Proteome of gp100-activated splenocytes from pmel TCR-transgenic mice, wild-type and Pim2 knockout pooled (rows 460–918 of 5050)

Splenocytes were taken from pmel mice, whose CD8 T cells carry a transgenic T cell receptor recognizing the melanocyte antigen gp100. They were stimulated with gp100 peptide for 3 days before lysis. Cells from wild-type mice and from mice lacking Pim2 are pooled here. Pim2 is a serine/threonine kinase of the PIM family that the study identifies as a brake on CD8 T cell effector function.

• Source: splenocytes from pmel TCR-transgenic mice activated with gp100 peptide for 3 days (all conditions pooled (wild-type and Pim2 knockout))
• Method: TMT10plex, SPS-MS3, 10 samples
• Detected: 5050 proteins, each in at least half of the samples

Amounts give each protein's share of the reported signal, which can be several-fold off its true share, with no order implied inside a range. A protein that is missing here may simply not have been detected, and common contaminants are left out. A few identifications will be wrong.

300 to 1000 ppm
• Abcf2, ATP-binding cassette sub-family F member 2
• Acaa2, 3-ketoacyl-CoA thiolase, mitochondrial
• Acot9/Acot10, Acyl-coenzyme A thioesterase 9, mitochondrial
• Adprh, ADP-ribosylhydrolase ARH1
• Afg2a, ATPase family gene 2 protein homolog A
• Ahsa1, Activator of 90 kDa heat shock protein ATPase homolog 1
• Aimp1, Aminoacyl tRNA synthase complex-interacting multifunctional protein 1
• Aldoc, Fructose-bisphosphate aldolase C
• Api5, Apoptosis inhibitor 5
• Aprt, Adenine phosphoribosyltransferase
• Arpc4, Actin-related protein 2/3 complex subunit 4
• Atp1b3, Sodium/potassium-transporting ATPase subunit beta-3
• Atp5f1c, ATP synthase F(1) complex subunit gamma, mitochondrial
• Atp5mg, ATP synthase F(0) complex subunit g, mitochondrial
• Atp5pd, ATP synthase peripheral stalk subunit d, mitochondrial
• Atp5pf, ATP synthase peripheral stalk subunit F6, mitochondrial
• Bclaf1, Bcl-2-associated transcription factor 1
• Cdc5l, Cell division cycle 5-like protein
• Clic4, Chloride intracellular channel protein 4
• Clta, Clathrin light chain A
• Cmpk1, UMP-CMP kinase
• Cnn2, Calponin-2
• Copa, Coatomer subunit alpha
• Cox6b1, Cytochrome c oxidase subunit 6B1
• Ddx17, Probable ATP-dependent RNA helicase DDX17
• Ddx19a, ATP-dependent RNA helicase DDX19A
• Ddx46, Probable ATP-dependent RNA helicase DDX46
• Ddx6, Probable ATP-dependent RNA helicase DDX6
• Dnajc9, DnaJ homolog subfamily C member 9
• Dnm2, Dynamin-2
• Ecpas, Proteasome adapter and scaffold protein ECM29
• Eif2s2, Eukaryotic translation initiation factor 2 subunit 2
• Eif3h, Eukaryotic translation initiation factor 3 subunit H
• Eif3m, Eukaryotic translation initiation factor 3 subunit M
• Eif4e, Eukaryotic translation initiation factor 4E
• Ero1a, ERO1-like protein alpha
• Esd, S-formylglutathione hydrolase
• Esyt1, Extended synaptotagmin-1
• Evl, Ena/VASP-like protein
• Fam162a, Protein FAM162A
• Fbl, rRNA 2'-O-methyltransferase fibrillarin
• Fen1, Flap endonuclease 1
• Fkbp3, Peptidyl-prolyl cis-trans isomerase FKBP3
• Flnb, Filamin-B
• G6pdx, Glucose-6-phosphate 1-dehydrogenase X
• Galk1, Galactokinase
• Gbp2, Guanylate-binding protein 2
• Glod4, Glyoxalase domain-containing protein 4
• Grk2, Beta-adrenergic receptor kinase 1
• Gsn, Gelsolin
• H2-D1/H2-L, H-2 class I histocompatibility antigen, D-B alpha chain
• Hcfc1, Host cell factor 1
• Hdac1, Histone deacetylase 1
• Hdlbp, Vigilin
• Hmgn2, Non-histone chromosomal protein HMG-17
• Ide, Insulin-degrading enzyme
• Itgal, Integrin alpha-L
• Itgb2, Integrin beta-2
• Macf1, Microtubule-actin cross-linking factor 1, isoforms 1/2/3/4
• Macroh2a1, Core histone macro-H2A.1
• Map4, Microtubule-associated protein 4
• Mtrex, Exosome RNA helicase MTR4
• Nolc1, Nucleolar and coiled-body phosphoprotein 1
• Nudt21, Cleavage and polyadenylation specificity factor subunit 5
• Ogdh, 2-oxoglutarate dehydrogenase complex component E1
• Ola1, Obg-like ATPase 1
• Otub1, Ubiquitin thioesterase OTUB1
• Pak2, Serine/threonine-protein kinase PAK 2
• Pnp, Purine nucleoside phosphorylase
• Ppil1, Peptidyl-prolyl cis-trans isomerase-like 1
• Prdx3, Thioredoxin-dependent peroxide reductase, mitochondrial
• Prep, Prolyl endopeptidase
• Psma2, Proteasome subunit alpha type-2
• Psmd11, 26S proteasome non-ATPase regulatory subunit 11
• Psmd13, 26S proteasome non-ATPase regulatory subunit 13
• Psmd8, 26S proteasome non-ATPase regulatory subunit 8
• Ptges3, Prostaglandin E synthase 3
• Pycr2, Pyrroline-5-carboxylate reductase 2
• Pygb, Glycogen phosphorylase, brain form
• Qars1, Glutamine--tRNA ligase
• Rac2, Ras-related C3 botulinum toxin substrate 2
• Rb1cc1, RB1-inducible coiled-coil protein 1
• Rnf213, E3 ubiquitin-protein ligase RNF213
• Rpl10/Rpl10l, Large ribosomal subunit protein uL16
• Rpl17, Large ribosomal subunit protein uL22
• Rpl18a, Large ribosomal subunit protein eL20
• Rpl21, Large ribosomal subunit protein eL21
• Rpl23, Large ribosomal subunit protein uL14
• Rpl6, Large ribosomal subunit protein eL6
• Rpl9, Large ribosomal subunit protein uL6
• Rps10, Small ribosomal subunit protein eS10
• Rps18, Small ribosomal subunit protein uS13
• Rps25, Small ribosomal subunit protein eS25
• Rps9, Small ribosomal subunit protein uS4
• Safb, Scaffold attachment factor B1
• Sap18, Histone deacetylase complex subunit SAP18
• Slc2a3, Solute carrier family 2, facilitated glucose transporter member 3
• Smarca5, SWI/SNF-related matrix-associated actin-dependent regulator of chromatin subfamily A member 5
• Smarcc1, SWI/SNF complex subunit SMARCC1
• Smc3, Structural maintenance of chromosomes protein 3
• Snrnp70, U1 small nuclear ribonucleoprotein 70 kDa
• Snrpa1, U2 small nuclear ribonucleoprotein A'
• Sod1, Superoxide dismutase [Cu-Zn]
• Srrm2, Serine/arginine repetitive matrix protein 2
• Srrt, Serrate RNA effector molecule homolog
• Srsf6, Serine/arginine-rich splicing factor 6
• Ssr1, Translocon-associated protein subunit alpha
• Stat3, Signal transducer and activator of transcription 3
• Stk26, Serine/threonine-protein kinase 26
• Strap, Serine-threonine kinase receptor-associated protein
• Suclg2, Succinate--CoA ligase [GDP-forming] subunit beta, mitochondrial
• Tbca, Tubulin-specific chaperone A
• Tes, Testin
• Themis, Protein THEMIS
• Tnpo1, Transportin-1
• Txnl1, Thioredoxin-like protein 1
• Ube2l3, Ubiquitin-conjugating enzyme E2 L3
• Uchl5, Ubiquitin carboxyl-terminal hydrolase isozyme L5
• Upf1, Regulator of nonsense transcripts 1
• Vdac2, Non-selective voltage-gated ion channel VDAC2
• Vdac3, Non-selective voltage-gated ion channel VDAC3
• Ybx1, Y-box-binding protein 1
• Ywhaq, 14-3-3 protein theta
• Zap70, Tyrosine-protein kinase ZAP-70

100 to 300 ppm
• Abce1, ATP-binding cassette sub-family E member 1
• Abracl, Costars family protein ABRACL
• Acadl, Long-chain specific acyl-CoA dehydrogenase, mitochondrial
• Acat1, Acetyl-CoA acetyltransferase, mitochondrial
• Acot7, Cytosolic acyl coenzyme A thioester hydrolase
• Actg1, Actin, cytoplasmic 2
• Adh5, Alcohol dehydrogenase class-3
• Adrm1, Proteasomal ubiquitin receptor ADRM1
• Adsl, Adenylosuccinate lyase
• Adss2, Adenylosuccinate synthetase isozyme 2
• Akr1a1, Aldo-keto reductase family 1 member A1
• Aldh2, Aldehyde dehydrogenase, mitochondrial
• Aldh9a1, 4-trimethylaminobutyraldehyde dehydrogenase
• Ankrd44, Serine/threonine-protein phosphatase 6 regulatory ankyrin repeat subunit B
• Anp32b, Acidic leucine-rich nuclear phosphoprotein 32 family member B
• Anxa11, Annexin A11
• Anxa7, Annexin A7
• Ap2a1, AP-2 complex subunit alpha-1
• Arhgap1, Rho GTPase-activating protein 1
• Arhgef6, Rho guanine nucleotide exchange factor 6
• Arid1a, AT-rich interactive domain-containing protein 1A
• Arl3, ADP-ribosylation factor-like protein 3
• Arpc5, Actin-related protein 2/3 complex subunit 5
• Ass1, Argininosuccinate synthase
• Atad3a, ATPase family AAA domain-containing protein 3A
• Atp2a2, Sarcoplasmic/endoplasmic reticulum calcium ATPase 2
• Atp5pb, ATP synthase peripheral stalk subunit b, mitochondrial
• Atp6v1a, V-type proton ATPase catalytic subunit A
• Atrx, Transcriptional regulator ATRX
• Atxn2l, Ataxin-2-like protein
• Banf1, Barrier-to-autointegration factor
• Bcap31, B-cell receptor-associated protein 31
• Bsg, Basigin
• C1qbp, Complement component 1 Q subcomponent-binding protein, mitochondrial
• Cab39, Calcium-binding protein 39
• Calu, Calumenin
• Capn1, Calpain-1 catalytic subunit
• Caprin1, Caprin-1
• Capza2, F-actin-capping protein subunit alpha-2
• Casp8, Caspase-8
• Ccar1, Cell division cycle and apoptosis regulator protein 1
• Cdk11b, Cyclin-dependent kinase 11B
• Celf1, CUGBP Elav-like family member 1
• Celf2, CUGBP Elav-like family member 2
• Cep290, Centrosomal protein of 290 kDa
• Cherp, Calcium homeostasis endoplasmic reticulum protein
• Chmp4b, Charged multivesicular body protein 4b
• Ckap5, Cytoskeleton-associated protein 5
• Clint1, Clathrin interactor 1
• Cmtr1, Cap-specific mRNA (nucleoside-2'-O-)-methyltransferase 1
• Cndp2, Cytosolic non-specific dipeptidase
• Cnot1, CCR4-NOT transcription complex subunit 1
• Copb2, Coatomer subunit beta'
• Copg1, Coatomer subunit gamma-1
• Coro1c, Coronin-1C
• Coro7, Coronin-7
• Cpsf3, Cleavage and polyadenylation specificity factor subunit 3
• Csde1, Cold shock domain-containing protein E1
• Csk, Tyrosine-protein kinase CSK
• Ctnnbl1, Beta-catenin-like protein 1
• Ctps1, CTP synthase 1
• Ctsd, Cathepsin D
• Cyfip2, Cytoplasmic FMR1-interacting protein 2
• Dazap1, DAZ-associated protein 1
• Dbi, Acyl-CoA-binding protein
• Dbnl, Drebrin-like protein
• Dctn2, Dynactin subunit 2
• Ddt, D-dopachrome decarboxylase
• Diaph1, Protein diaphanous homolog 1
• Dlst, Dihydrolipoyllysine-residue succinyltransferase component of 2-oxoglutarate dehydrogenase complex, mitochondrial
• Dnaja1, DnaJ homolog subfamily A member 1
• Dnaja2, DnaJ homolog subfamily A member 2
• Dnajc7, DnaJ homolog subfamily C member 7
• Dnm1l, Dynamin-1-like protein
• Dnmt1, DNA (cytosine-5)-methyltransferase 1
• Dock11, Dedicator of cytokinesis protein 11
• Dock8, Dedicator of cytokinesis protein 8
• Dpp3, Dipeptidyl peptidase 3
• Efhd2, EF-hand domain-containing protein D2
• Eif1ax, Eukaryotic translation initiation factor 1A, X-chromosomal
• Eif2a, Eukaryotic translation initiation factor 2A
• Eif3d, Eukaryotic translation initiation factor 3 subunit D
• Eif3i, Eukaryotic translation initiation factor 3 subunit I
• Eif4b, Eukaryotic translation initiation factor 4B
• Eif4g2, Eukaryotic translation initiation factor 4 gamma 2
• Eif5b, Eukaryotic translation initiation factor 5B
• Eif6, Eukaryotic translation initiation factor 6
• Elob, Elongin-B
• Erap1, Endoplasmic reticulum aminopeptidase 1
• Erp44, Endoplasmic reticulum resident protein 44
• Fabp5, Fatty acid-binding protein 5
• Fanca, Fanconi anemia group A protein homolog
• Farsb, Phenylalanine--tRNA ligase beta subunit
• Fkbp5, Peptidyl-prolyl cis-trans isomerase FKBP5
• Gatd3, Glutamine amidotransferase-like class 1 domain-containing protein 3, mitochondrial
• Gbp6, Guanylate-binding protein 6
• Gbp7, Guanylate-binding protein 7
• Gdi1, Rab GDP dissociation inhibitor alpha
• Gk/Gk2, Glycerol kinase
• Glg1, Golgi apparatus protein 1
• Glrx, Glutaredoxin-1
• Gls, Glutaminase kidney isoform, mitochondrial
• Gmfb, Glia maturation factor beta
• Gmfg, Glia maturation factor gamma
• Gnb2, Guanine nucleotide-binding protein G(I)/G(S)/G(T) subunit beta-2
• Got1, Aspartate aminotransferase, cytoplasmic
• Gpd2, Glycerol-3-phosphate dehydrogenase, mitochondrial
• Grap2, GRB2-related adaptor protein 2
• Grpel1, GrpE protein homolog 1, mitochondrial
• Gstp1/Gstp2, Glutathione S-transferase P 1
• Gtf2i, General transcription factor II-I
• H1-2, Histone H1.2
• H2az2/H2az1, Histone H2A.V
• Hadhb, Trifunctional enzyme subunit beta, mitochondrial
• Hdgfl2, Hepatoma-derived growth factor-related protein 2
• Hip1r, Huntingtin-interacting protein 1-related protein
• Hnrnpdl, Heterogeneous nuclear ribonucleoprotein D-like
• Hnrnpul1, Heterogeneous nuclear ribonucleoprotein U-like protein 1
• Hpcal1/Hpca, Hippocalcin-like protein 1
• Hsdl2, Hydroxysteroid dehydrogenase-like protein 2
• Huwe1, E3 ubiquitin-protein ligase HUWE1
• Idh2, Isocitrate dehydrogenase [NADP], mitochondrial
• Idh3a, Isocitrate dehydrogenase [NAD] subunit alpha, mitochondrial
• Ik, Protein Red
• Il16, Pro-interleukin-16
• Impa1, Inositol monophosphatase 1
• Impa2, Inositol monophosphatase 2
• Inpp5d, Phosphatidylinositol 3,4,5-trisphosphate 5-phosphatase 1
• Ipo7, Importin-7
• Irf4, Interferon regulatory factor 4
• Itpa, Inosine triphosphate pyrophosphatase
• Kcnab2, Voltage-gated potassium channel subunit beta-2
• Khdrbs1, KH domain-containing, RNA-binding, signal transduction-associated protein 1
• Kif5b, Kinesin-1 heavy chain
• Lap3, Cytosol aminopeptidase
• Lasp1, LIM and SH3 domain protein 1
• Lmnb2, Lamin-B2
• Lnpep, Leucyl-cystinyl aminopeptidase
• Lrrc59, Leucine-rich repeat-containing protein 59
• Lrrfip1, Leucine-rich repeat flightless-interacting protein 1
• Lsm8, U6 snRNA-associated Sm-like protein LSm8
• M6pr, Cation-dependent mannose-6-phosphate receptor
• Magoh/Magohb, Protein mago nashi homolog
• Manf, Mesencephalic astrocyte-derived neurotrophic factor
• Map2k1, Dual specificity mitogen-activated protein kinase kinase 1
• Mapk1, Mitogen-activated protein kinase 1
• Mbnl1, Muscleblind-like protein 1
• Msh2, DNA mismatch repair protein Msh2
• Msh6, DNA mismatch repair protein Msh6
• Mta2, Metastasis-associated protein MTA2
• Mtarc2, Mitochondrial amidoxime reducing component 2
• Mtco2, Cytochrome c oxidase subunit 2
• Mydgf, Myeloid-derived growth factor
• Myl12b, Myosin regulatory light chain 12B
• Myo1g, Unconventional myosin-Ig
• Ncaph, Condensin complex subunit 2
• Nherf1, Na(+)/H(+) exchange regulatory cofactor NHE-RF1
• Nop58, Nucleolar protein 58
• Nrdc, Nardilysin
• Nsf, Vesicle-fusing ATPase
• Nsfl1c, NSFL1 cofactor p47
• Nt5c, 5'(3')-deoxyribonucleotidase, cytosolic type
• Nub1, NEDD8 ultimate buster 1
• Nup155, Nuclear pore complex protein Nup155
• Nup210, Nuclear pore membrane glycoprotein 210
• Nup54, Nuclear pore complex protein Nup54
• Nup93, Nuclear pore complex protein Nup93
• Nup98, Nuclear pore complex protein Nup98-Nup96
• Nutf2, Nuclear transport factor 2
• Oat, Ornithine aminotransferase, mitochondrial
• Oga, Protein O-GlcNAcase
• Ogt, UDP-N-acetylglucosamine--peptide N-acetylglucosaminyltransferase 110 kDa subunit
• Ostf1, Osteoclast-stimulating factor 1
• Pafah1b1, Platelet-activating factor acetylhydrolase IB subunit beta
• Pafah1b3, Platelet-activating factor acetylhydrolase IB subunit alpha1
• Parp1, Poly [ADP-ribose] polymerase 1
• Pdap1, 28 kDa heat- and acid-stable phosphoprotein
• Pdcd5, Programmed cell death protein 5
• Pdhb, Pyruvate dehydrogenase E1 component subunit beta, mitochondrial
• Pds5a, Sister chromatid cohesion protein PDS5 homolog A
• Pebp1, Phosphatidylethanolamine-binding protein 1
• Pfas, Phosphoribosylformylglycinamidine synthase
• Pfdn1, Prefoldin subunit 1
• Pfdn6, Prefoldin subunit 6
• Pfkl, ATP-dependent 6-phosphofructokinase, liver type
• Pgls, 6-phosphogluconolactonase
• Pitpna, Phosphatidylinositol transfer protein alpha isoform
• Pitrm1, Presequence protease, mitochondrial
• Plaa, Phospholipase A-2-activating protein
• Pml, Protein PML
• Pnn, Pinin
• Polr2a, DNA-directed RNA polymerase II subunit RPB1
• Polr2b, DNA-directed RNA polymerase II subunit RPB2
• Ppat, Amidophosphoribosyltransferase
• Ppm1g, Protein phosphatase 1G
• Ppp1r7, Protein phosphatase 1 regulatory subunit 7
• Ppp2ca, Serine/threonine-protein phosphatase 2A catalytic subunit alpha isoform
• Ppp2r2a, Serine/threonine-protein phosphatase 2A 55 kDa regulatory subunit B alpha isoform
• Ppp5c, Serine/threonine-protein phosphatase 5
• Prdx4, Peroxiredoxin-4
• Prkar1a, cAMP-dependent protein kinase type I-alpha regulatory subunit
• Prkcsh, Glucosidase 2 subunit beta
• Prmt5, Protein arginine N-methyltransferase 5
• Prpf19, Pre-mRNA-processing factor 19
• Prpf4, U4/U6 small nuclear ribonucleoprotein Prp4
• Prpf40a, Pre-mRNA-processing factor 40 homolog A
• Prpf6, Pre-mRNA-processing factor 6
• Prrc2c, Protein PRRC2C
• Psmb10, Proteasome subunit beta type-10
• Psmb2, Proteasome subunit beta type-2
• Psmb3, Proteasome subunit beta type-3
• Psmb8, Proteasome subunit beta type-8
• Psmb9, Proteasome subunit beta type-9
• Psmc1, 26S proteasome regulatory subunit 4
• Psmd12, 26S proteasome non-ATPase regulatory subunit 12
• Psmd4, 26S proteasome non-ATPase regulatory subunit 4
• Psmd5, 26S proteasome non-ATPase regulatory subunit 5
• Psmd7, 26S proteasome non-ATPase regulatory subunit 7
• Pspc1, Paraspeckle component 1
• Ptk2b, Protein-tyrosine kinase 2-beta
• Puf60, Poly(U)-binding-splicing factor PUF60
• Pwp2, Periodic tryptophan protein 2 homolog
• Pycard, Apoptosis-associated speck-like protein containing a CARD
• Pyhin1/Ifi214, Pyrin and HIN domain-containing protein 1
• Rab11b/Rab11a, Ras-related protein Rab-11B
• Rab1a, Ras-related protein Rab-1A
• Rab7a, Ras-related protein Rab-7a
• Rac1/Rac3, Ras-related C3 botulinum toxin substrate 1
• Raly, RNA-binding protein Raly
• Ranbp3, Ran-binding protein 3
• Rangap1, Ran GTPase-activating protein 1
• Raver1, Ribonucleoprotein PTB-binding 1
• Rbbp4, Histone-binding protein RBBP4
• Rbm14, RNA-binding protein 14
• Rbm39, RNA-binding protein 39
• Rdx, Radixin
• Rfc2, Replication factor C subunit 2
• Rhog, Rho-related GTP-binding protein RhoG
• Rnh1, Ribonuclease inhibitor
• Rnpep, Aminopeptidase B
• Rpl13, Large ribosomal subunit protein eL13
• Rpl18, Large ribosomal subunit protein eL18
• Rpl26, Large ribosomal subunit protein uL24
• Rpl27, Large ribosomal subunit protein eL27
• Rpl27a, Large ribosomal subunit protein uL15
• Rpl36, Large ribosomal subunit protein eL36
• Rpl37a, Large ribosomal subunit protein eL43
• Rpl38, Large ribosomal subunit protein eL38
• Rpl7a, Large ribosomal subunit protein eL8
• Rpn1, Dolichyl-diphosphooligosaccharide--protein glycosyltransferase subunit 1
• Rpn2, Dolichyl-diphosphooligosaccharide--protein glycosyltransferase subunit 2
• Rps13, Small ribosomal subunit protein uS15
• Rps14, Small ribosomal subunit protein uS11
• Rps17, Small ribosomal subunit protein eS17
• Rps23, Small ribosomal subunit protein uS12
• Rps24, Small ribosomal subunit protein eS24
• Rps6ka3, Ribosomal protein S6 kinase alpha-3
• RTRAF, RNA transcription, translation and transport factor protein
• S100a13, Protein S100-A13
• Safb2, Scaffold attachment factor B2
• Sar1a, Small COPII coat GTPase SAR1A
• Sarnp, SAP domain-containing ribonucleoprotein
• Sart3, Spliceosome associated factor 3, U4/U6 recycling protein
• Sash3, SAM and SH3 domain-containing protein 3
• Satb1, DNA-binding protein SATB1
• Scp2, Sterol carrier protein 2
• Sec23b, Protein transport protein Sec23B
• Septin11, Septin-11
• Septin2, Septin-2
• Sf1, Splicing factor 1
• Sh3bp1, SH3 domain-binding protein 1
• Sh3kbp1, SH3 domain-containing kinase-binding protein 1
• Shmt1, Serine hydroxymethyltransferase, cytosolic
• Skp1, S-phase kinase-associated protein 1
• Slc25a12, Electrogenic aspartate/glutamate antiporter SLC25A12, mitochondrial
• Slc25a4, ADP/ATP translocase 1
• Slc3a2, Amino acid transporter heavy chain SLC3A2
• Smu1, WD40 repeat-containing protein SMU1
• Snrpa, U1 small nuclear ribonucleoprotein A
• Snrpb2, U2 small nuclear ribonucleoprotein B''
• Snrpd1, Small nuclear ribonucleoprotein Sm D1
• Snrpe, Small nuclear ribonucleoprotein E
• Snrpf, Small nuclear ribonucleoprotein F
• Snx1, Sorting nexin-1
• Snx5, Sorting nexin-5
• Sp110, Sp110 nuclear body protein
• Spcs3, Signal peptidase complex subunit 3
• Srm, Spermidine synthase
• Stag2, Cohesin subunit SA-2
• Stat4, Signal transducer and activator of transcription 4
• Stat5a, Signal transducer and activator of transcription 5A
• Stk4, Serine/threonine-protein kinase 4
• Sub1, Activated RNA polymerase II transcriptional coactivator p15
• Sucla2, Succinate--CoA ligase [ADP-forming] subunit beta, mitochondrial
• Suclg1, Succinate--CoA ligase [ADP/GDP-forming] subunit alpha, mitochondrial
• Supt5h, Transcription elongation factor SPT5
• Sympk, Symplekin
• Tap2, Antigen peptide transporter 2
• Tapbp, Tapasin
• Tbl3, Transducin beta-like protein 3
• Tcea1, Transcription elongation factor A protein 1
• Tcerg1, Transcription elongation regulator 1
• Tgtp1/Tgtp2, T-cell-specific guanine nucleotide triphosphate-binding protein 1
• Thop1, Thimet oligopeptidase
• Thumpd1, THUMP domain-containing protein 1
• Timm44, Mitochondrial import inner membrane translocase subunit TIM44
• Tmed10, Transmembrane emp24 domain-containing protein 10
• Tmpo, Lamina-associated polypeptide 2, isoforms alpha/zeta
• Tomm34, Mitochondrial import receptor subunit TOM34
• Tomm70, Mitochondrial import receptor subunit TOM70
• Tpp2, Tripeptidyl-peptidase 2
• Trnt1, CCA tRNA nucleotidyltransferase 1, mitochondrial
• Tuba4a, Tubulin alpha-4A chain
• Txndc17, Thioredoxin domain-containing protein 17
• U2af1, Splicing factor U2AF 35 kDa subunit
• Ubap2l, Ubiquitin-associated protein 2-like
• Ube2v1, Ubiquitin-conjugating enzyme E2 variant 1
• Ubr4, E3 ubiquitin-protein ligase UBR4
• Uchl3/Uchl4, Ubiquitin carboxyl-terminal hydrolase isozyme L3
• Uggt1, UDP-glucose:glycoprotein glucosyltransferase 1
• Uhrf1, E3 ubiquitin-protein ligase UHRF1
• Uqcrb, Cytochrome b-c1 complex subunit 7
• Uqcrc1, Cytochrome b-c1 complex subunit 1, mitochondrial
• Uqcrc2, Cytochrome b-c1 complex subunit 2, mitochondrial
• Uqcrh, Cytochrome b-c1 complex subunit 6, mitochondrial
• Usp14, Ubiquitin carboxyl-terminal hydrolase 14
• Usp9x, Ubiquitin carboxyl-terminal hydrolase 9X
• Vasp, Vasodilator-stimulated phosphoprotein
• Vps35, Vacuolar protein sorting-associated protein 35
• Vps4b, Vacuolar protein sorting-associated protein 4B
• Xrcc5, X-ray repair cross-complementing protein 5
• Xrn2, 5'-3' exoribonuclease 2
• Ywhab, 14-3-3 protein beta/alpha
• Znf207, BUB3-interacting and GLEBS motif-containing protein ZNF207
• Zpr1, Zinc finger protein ZPR1